# Sus scrofa LOC100518097 SH2 domain-containing protein [I3L7E2]

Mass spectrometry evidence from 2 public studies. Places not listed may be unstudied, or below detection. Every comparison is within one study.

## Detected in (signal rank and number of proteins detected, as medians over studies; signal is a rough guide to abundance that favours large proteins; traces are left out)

* stomach pylorus [#760 of 3000 (1 study)]
* stomach fundus [#750 of 2400 (1 study)]
* duodenum [#1400 of 3500 (1 study)]
* ileum [#1700 of 3300 (1 study)]
* pancreas [#2300 of 6000 (1 study)]
* jejunum [#1900 of 3500 (1 study)]
* cecum [#2400 of 3500 (1 study)]